**Nsfl1c – NSFL1 cofactor p47, Mus musculus (entries 1 to 239 of 479)**

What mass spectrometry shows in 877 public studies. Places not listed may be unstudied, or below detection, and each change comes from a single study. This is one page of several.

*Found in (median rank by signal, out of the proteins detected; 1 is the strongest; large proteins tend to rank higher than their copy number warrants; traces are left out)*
- MH22a cells — no. 170 of 6300 (1 study)
- activated CD4+ T cells — no. 160 of 4600 (2 studies, 120 to 200)
- mini-oocytes — no. 200 of 6000 (1 study)
- BMA3.1A7 cells — no. 250 of 5500 (1 study)
- late 2-cell embryo — no. 240 of 5200 (2 studies, 120 to 360)
- late 1-cell embryo — no. 250 of 5200 (2 studies, 110 to 380)
- induced regulatory T cells — no. 220 of 3800 (1 study)
- naive CD4+ T cells — no. 220 of 3500 (4 studies, 140 to 490)
- hepatoma cells — no. 380 of 8600 (1 study)
- pancreatic epithelial cells — no. 310 of 5400 (1 study)
- skin fibroblasts — no. 330 of 5400 (1 study)
- KPK cells — no. 290 of 3700 (1 study)
- kidney abscess (Mus musculus with Staphylococcus aureus) — no. 220 of 2100 (1 study)
- 8-cell embryo — no. 210 of 1900 (4 studies, 140 to 340)
- spermatocytes — no. 420 of 7000 (1 study)
- oocytes and preimplantation embryos — no. 260 of 2600 (1 study)
- full-grown oocytes — no. 280 of 3200 (2 studies, 210 to 350)
- MII oocytes — no. 310 of 3800 (4 studies, 130 to 500)
- B cells — no. 400 of 6000 (3 studies, 240 to 1300)
- 4-cell embryo — no. 220 of 1700 (4 studies, 130 to 290)
- peripheral nerve — no. 280 of 2900 (1 study)
- morula — no. 260 of 2400 (4 studies, 160 to 350)
- neocortex — no. 380 of 5100 (1 study)
- abscess interface (Mus musculus with Staphylococcus aureus) — no. 250 of 2200 (1 study)
- BV-2 cells — no. 420 of 6000 (5 studies, 240 to 520)
- cortical cultures — no. 280 of 2700 (2 studies, 110 to 450)
- oocytes — no. 240 of 2000 (8 studies, middle half 180 to 310)
- blood progenitor cells — no. 500 of 8300 (1 study)
- naive CD8+ T cells — no. 380 of 4700 (2 studies)
- round spermatids — no. 430 of 6100 (2 studies, 310 to 550)
- blastocyst — no. 360 of 4200 (5 studies, 180 to 440)
- 1-cell embryo — no. 250 of 2000 (2 studies, 240 to 260)
- B16-F10 cells — no. 510 of 7400 (1 study)
- spleen B cells — no. 460 of 5900 (2 studies, 440 to 470)
- pancreatic cancer cells — no. 510 of 7100 (1 study)
- inhibitory forebrain neurons — no. 370 of 3800 (1 study)
- quadriceps muscle — no. 340 of 3100 (3 studies, 320 to 1500)
- MutuDC cells — no. 500 of 6400 (1 study)
- cultured hippocampal neurons — no. 410 of 4400 (1 study)
- small cell lung cancer cells — no. 470 of 5700 (1 study)
- germinal vesicle oocytes — no. 380 of 3800 (2 studies, 250 to 520)
- embryonic cerebral cortex — no. 500 of 6200 (2 studies, 380 to 610)
- lens — no. 350 of 3100 (2 studies, 280 to 420)
- Hepa 1-6 cells — no. 500 of 6100 (2 studies, 450 to 550)
- retinal progenitor cells — no. 440 of 4700 (1 study)
- posterior presomitic mesoderm — no. 560 of 7400 (1 study)
- testis — no. 470 of 5200 (9 studies, middle half 430 to 650)
- neural progenitor cells — no. 320 of 2400 (3 studies, 150 to 350)
- CD8+ T cells — no. 530 of 6500 (15 studies, middle half 430 to 750)
- embryo — no. 490 of 5400 (2 studies, 360 to 610)
- pluripotent stem cells — no. 560 of 7000 (1 study)
- rectus femoris muscle — no. 340 of 2700 (1 study)
- LM3 cells — no. 510 of 5800 (1 study)
- spinal cord stem cell cultures — no. 470 of 4900 (1 study)
- immortalized bone marrow-derived macrophages — no. 450 of 4400 (5 studies, 370 to 750)
- tail tendon — no. 330 of 2300 (1 study)
- mammary tumor cells — no. 360 of 2800 (2 studies, 340 to 380)
- E0771 cells — no. 530 of 6000 (1 study)
- lung adenocarcinoma cells — no. 510 of 5500 (1 study)
- spermatogonia — no. 530 of 5900 (2 studies, 460 to 600)
- head — no. 530 of 5800 (1 study)
- RIL-175 cells — no. 300 of 1900 (1 study)
- cancer-associated fibroblasts — no. 520 of 5500 (1 study)
- pancreatic beta cells — no. 370 of 2700 (2 studies, 130 to 600)
- Renca cells — no. 220 of 920 (1 study)
- 2-cell embryo — no. 300 of 1800 (2 studies, 270 to 340)
- neuroblastoma tumor — no. 640 of 8200 (2 studies, 450 to 840)
- cortico-hippocampal neurons — no. 450 of 3800 (1 study)
- reticulocytes — no. 320 of 2000 (1 study)
- spleen T cells — no. 420 of 3300 (1 study)
- natural killer cells — no. 500 of 4600 (2 studies, 460 to 530)
- somites — no. 650 of 7500 (1 study)
- C2C12 cells — no. 590 of 6100 (2 studies, 320 to 850)
- anterior presomitic mesoderm — no. 650 of 7500 (1 study)
- Th2 cells — no. 640 of 7200 (2 studies, 460 to 830)
- activated B cells — no. 670 of 7800 (2 studies, 410 to 930)
- J774A.1 cells — no. 590 of 5900 (1 study)
- diaphragm — no. 600 of 6100 (1 study)
- forearm bone — no. 610 of 6400 (1 study)
- ovary — no. 630 of 6900 (2 studies, 590 to 680)
- pelvis — no. 600 of 6100 (1 study)
- frontal cortex — no. 500 of 4200 (3 studies, 210 to 890)
- bEnd.3 cells — no. 570 of 5300 (2 studies, 480 to 650)
- thymus — no. 690 of 7800 (3 studies, 360 to 810)
- metaphase II oocytes — no. 320 of 1600 (1 study)
- pancreatic cancer organoids — no. 560 of 5100 (1 study)
- GT1-7 cells — no. 480 of 3700 (1 study)
- MPC3 cells — no. 400 of 2500 (1 study)
- RAW264.7 cells — no. 560 of 4900 (5 studies, 460 to 880)
- leukemia stem cells — no. 630 of 6100 (2 studies, 590 to 660)
- AML cells — no. 600 of 5600 (1 study)
- Hoxb8 progenitor cells — no. 560 of 4800 (1 study)
- cortical cultures (Mus musculus with Human alphaherpesvirus 1) — no. 520 of 4100 (1 study)
- thalamus — no. 580 of 5200 (2 studies, 480 to 680)
- CD4+ T cells — no. 630 of 6100 (9 studies, middle half 430 to 670)
- pre-B cells — no. 440 of 3000 (2 studies, 320 to 560)
- cortical neurons (Mus musculus with West Nile virus) — no. 570 of 4800 (1 study)
- glomeruli — no. 800 of 9700 (1 study)
- NIH-3T3 cells — no. 540 of 4300 (9 studies, middle half 420 to 640)
- cultured microglia — no. 690 of 7000 (1 study)
- hematopoietic stem cells — no. 320 of 1500 (3 studies, 230 to 520)
- peritoneal macrophages — no. 690 of 6800 (1 study)
- cytotoxic T cells — no. 680 of 6600 (5 studies, 540 to 700)
- small intestine — no. 660 of 6000 (2 studies, 650 to 660)
- fibroblasts — no. 680 of 6400 (2 studies, 500 to 860)
- Hoxb8-FL cells — no. 430 of 2600 (1 study)
- AML12 cells — no. 540 of 4100 (3 studies, 470 to 780)
- cardiac outflow tract — no. 670 of 6200 (1 study)
- Paneth cells — no. 580 of 4600 (1 study)
- embryonic stem cells — no. 600 of 4900 (26 studies, middle half 480 to 730)
- activated splenocytes — no. 610 of 5000 (1 study)
- pancreatic islets — no. 650 of 5700 (6 studies, 520 to 880)
- corpus callosum — no. 620 of 5100 (2 studies, 540 to 690)
- NCU10K cells — no. 520 of 3600 (1 study)
- cortical thymic epithelial cells — no. 470 of 2900 (1 study)
- bone marrow pro/pre-B cells — no. 570 of 4200 (1 study)
- Paneth cells (Mus musculus with Salmonella enterica) — no. 600 of 4600 (1 study)
- Pfa1 cells — no. 560 of 4100 (1 study)
- Ba/F3 cells — no. 620 of 4900 (3 studies, 380 to 830)
- muscle — no. 530 of 3500 (3 studies, 410 to 560)
- IMG microglial cells — no. 790 of 7700 (2 studies, 630 to 960)
- forebrain — no. 620 of 4700 (2 studies, 390 to 850)
- lung tumor — no. 640 of 5000 (2 studies, 370 to 910)
- hypothalamus — no. 570 of 3900 (9 studies, middle half 400 to 720)
- lineage-negative bone marrow cells — no. 580 of 4000 (1 study)
- retina — no. 510 of 3100 (15 studies, middle half 400 to 720)
- femur — no. 560 of 3700 (2 studies, 490 to 630)
- Neuro-2a cells — no. 660 of 5200 (4 studies, 520 to 910)
- sperm — no. 600 of 4200 (3 studies, 420 to 720)
- olfactory bulb — no. 560 of 3600 (3 studies, 440 to 900)
- gastruloids — no. 660 of 5000 (1 study)
- C2C12 myoblasts — no. 380 of 1700 (1 study)
- mast cells — no. 760 of 6600 (1 study)
- spinal cord neural stem cells — no. 680 of 5400 (1 study)
- dorsal root ganglion — no. 830 of 7900 (3 studies, 700 to 1400)
- cortical astrocytes — no. 580 of 3900 (2 studies, 430 to 730)
- renal proximal tubule cells — no. 420 of 2000 (1 study)
- midbrain — no. 670 of 5100 (1 study)
- cerebral cortex — no. 620 of 4400 (16 studies, middle half 570 to 680)
- mIMCD-3 cells — no. 670 of 5100 (2 studies, 630 to 710)
- fetal liver HSPCs — no. 580 of 3800 (1 study)
- neural retina — no. 750 of 6200 (2 studies, 660 to 840)
- hematopoietic progenitor cells — no. 770 of 6600 (1 study)
- lens fiber cells — no. 460 of 2300 (1 study)
- KP-1 cells — no. 570 of 3600 (1 study)
- muscle stem cells — no. 730 of 5900 (2 studies, 620 to 850)
- seminal vesicle — no. 230 of 560 (1 study)
- sciatic nerve — no. 710 of 5500 (6 studies, 270 to 1000)
- lung tumor-derived cells — no. 410 of 1800 (1 study)
- preCFU-E bone marrow progenitors — no. 640 of 4400 (1 study)
- sublingual gland — no. 610 of 3900 (1 study)
- lymph node T cells — no. 820 of 7000 (1 study)
- osteoclasts — no. 580 of 3400 (1 study)
- reprogrammed hepatocytes — no. 610 of 3800 (1 study)
- soleus muscle — no. 590 of 3500 (8 studies, middle half 480 to 740)
- gastrocnemius muscle — no. 520 of 2700 (7 studies, 320 to 1200)
- striatum — no. 680 of 4700 (11 studies, middle half 540 to 880)
- marginal zone B cells — no. 700 of 4900 (1 study)
- splenic marginal zone B cells — no. 700 of 4900 (1 study)
- astrocytes — no. 830 of 6800 (2 studies, 630 to 1000)
- spleen — no. 790 of 6100 (13 studies, middle half 370 to 950)
- preMegE bone marrow progenitors — no. 660 of 4200 (1 study)
- brainstem — no. 720 of 5000 (2 studies, 630 to 800)
- LLC cells — no. 750 of 5500 (1 study)
- microglia — no. 790 of 6000 (9 studies, middle half 590 to 1200)
- immortalized macrophages — no. 600 of 3400 (2 studies, 490 to 700)
- large intestine — no. 880 of 7300 (1 study)
- CT26 cells — no. 470 of 2100 (1 study)
- kidney glomerulus — no. 970 of 8800 (1 study)
- peritoneal exudate cells — no. 720 of 4700 (1 study)
- neural stem cells — no. 620 of 3600 (4 studies, 510 to 700)
- tenocytes — no. 820 of 6200 (1 study)
- RAW264.7 cells (Mus musculus with Streptococcus suis) — no. 550 of 2800 (1 study)
- NSC-34 cells — no. 840 of 6300 (1 study)
- brain — no. 710 of 4400 (46 studies, middle half 560 to 970)
- cerebellum — no. 630 of 3500 (12 studies, middle half 550 to 810)
- bone marrow inflammatory monocytes — no. 870 of 6700 (1 study)
- colon tuft cells — no. 310 of 830 (1 study)
- cortical projection neurons — no. 410 of 1400 (1 study)
- cortical neurons — no. 750 of 4900 (9 studies, middle half 440 to 800)
- glomerular endothelial cells — no. 680 of 4000 (1 study)
- liver sinusoidal endothelial cells — no. 870 of 6500 (1 study)
- prefrontal cortex — no. 810 of 5600 (4 studies, 620 to 1400)
- embryonic fibroblasts — no. 760 of 4800 (26 studies, middle half 590 to 890)
- splenic CD4+ T cells — no. 450 of 1700 (1 study)
- TtT/GF cells — no. 490 of 2000 (1 study)
- extensor digitorum longus muscle — no. 650 of 3400 (2 studies, 610 to 680)
- kidney medullary cells — no. 720 of 4200 (1 study)
- triceps brachii muscle — no. 500 of 2000 (1 study)
- jejunum — no. 830 of 5400 (3 studies, 770 to 1200)
- cortical GFP-negative cells — no. 710 of 3900 (2 studies, 510 to 900)
- T cells — no. 800 of 5100 (4 studies, 350 to 940)
- embryo head — no. 970 of 7400 (1 study)
- medial forebrain bundle — no. 430 of 1500 (1 study)
- cardiomyocytes — no. 710 of 3900 (2 studies, 610 to 810)
- intestine — no. 880 of 6000 (4 studies, 600 to 1600)
- aortic arch — no. 500 of 1900 (2 studies, 440 to 560)
- CLU177 cells — no. 730 of 4100 (1 study)
- cecum — no. 740 of 4200 (1 study)
- pericytes — no. 810 of 5000 (1 study)
- circle of Willis — no. 720 of 4000 (1 study)
- spinal cord — no. 660 of 3300 (6 studies, 460 to 1100)
- MEF cells — no. 820 of 5100 (1 study)
- 3T3-L1 adipocytes — no. 630 of 3000 (1 study)
- hippocampus — no. 740 of 4100 (48 studies, middle half 620 to 880)
- B16 cells — no. 870 of 5600 (1 study)
- nucleus accumbens — no. 480 of 1700 (4 studies, 440 to 620)
- alveolar type 2 cells — no. 710 of 3700 (1 study)
- right ventricle — no. 810 of 4800 (4 studies, 640 to 880)
- intestinal organoids — no. 790 of 4600 (3 studies, 570 to 960)
- colonic mucus — no. 460 of 1500 (1 study)
- dentate gyrus granule cell layer — no. 720 of 3700 (1 study)
- iKras PDAC cells — no. 840 of 5100 (1 study)
- left ventricle — no. 810 of 4700 (6 studies, 710 to 1100)
- caudate putamen — no. 450 of 1500 (1 study)
- podocytes — no. 880 of 5500 (2 studies, 720 to 1000)
- brain endothelial cells — no. 730 of 3700 (6 studies, 320 to 1700)
- back skin — no. 720 of 3600 (1 study)
- muscle satellite cells — no. 620 of 2700 (1 study)
- gonadal adipose tissue — no. 960 of 6400 (1 study)
- CGR8 cells — no. 940 of 6000 (1 study)
- paw skin — no. 1000 of 6900 (2 studies, 900 to 1100)
- lung neutrophils — no. 770 of 4000 (2 studies, 660 to 880)
- skeletal muscle — no. 660 of 3000 (18 studies, middle half 390 to 780)
- blood basophils — no. 740 of 3700 (1 study)
- subcutaneous white adipose tissue — no. 950 of 6100 (3 studies, 710 to 1100)
- dentate gyrus — no. 760 of 3800 (2 studies, 520 to 990)
- back skin dermis — no. 530 of 1900 (1 study)
- ventral mesencephalon — no. 470 of 1500 (1 study)
- cortex — no. 620 of 2500 (5 studies, 320 to 930)
- activated T cells — no. 600 of 2300 (1 study)
- hippocampal neurons — no. 1100 of 7300 (2 studies, 1000 to 1100)
- middle cerebral artery — no. 410 of 1100 (1 study)
- pancreas — no. 1100 of 7000 (3 studies, 830 to 1200)
- kidney cortex — no. 530 of 1700 (2 studies, 220 to 840)
- aorta — no. 760 of 3600 (5 studies, 480 to 1100)
- cochlea — no. 460 of 1300 (1 study)
- calvarial osteoblasts — no. 890 of 4800 (1 study)
- Hoxb8-derived macrophages — no. 920 of 5100 (2 studies, 800 to 1000)